## HexCer 18:1;O2/26:2

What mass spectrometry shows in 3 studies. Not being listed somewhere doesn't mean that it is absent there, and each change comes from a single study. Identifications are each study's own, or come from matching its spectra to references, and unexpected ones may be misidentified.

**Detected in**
- superior frontal grey matter (Homo sapiens)	1 study
- superior frontal white matter (Homo sapiens)	1 study
- superior parietal grey matter (Homo sapiens)	1 study
- superior parietal white matter (Homo sapiens)	1 study
- MIA PaCa-2 cells (Homo sapiens)	1 study
- dorsolateral prefrontal cortex (Homo sapiens)	1 study